**Inositol pentakisphosphate**

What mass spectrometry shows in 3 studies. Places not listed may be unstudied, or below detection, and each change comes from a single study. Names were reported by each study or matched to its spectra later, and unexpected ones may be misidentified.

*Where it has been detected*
NCI/ADR-RES cells (Homo sapiens)	1 study
liver (Mus musculus)	1 study
duodenum (Mus musculus)	1 study
cecal contents (Mus musculus)	1 study